**Upk3bl1, Uroplakin-3b-like protein 1 in Mus musculus**

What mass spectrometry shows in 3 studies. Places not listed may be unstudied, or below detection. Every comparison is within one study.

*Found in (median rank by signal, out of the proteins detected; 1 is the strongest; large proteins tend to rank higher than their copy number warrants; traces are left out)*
cornea  rank 350 of 1000 (2 studies, 120 to 580)

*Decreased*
tears of adult female mice; corneal abrasion (18 h) vs basal, in Pax6+/+ mice: 2.3-fold (n=5)
tears of adult female mice; corneal abrasion (18 h) vs basal, in Pax6+/- mutant mice: 2-fold (n=5)
tears of adult male mice; corneal abrasion (18 h) vs basal, in Pax6+/+ mice: 1.9-fold (n=5)
tears of adult male mice; corneal abrasion (18 h) vs basal, in Pax6+/- mutant mice: 2-fold (n=5)
tears of adult female mice; Pax6+/- mutant vs Pax6+/+ control, basal tears: 1.7-fold (n=5)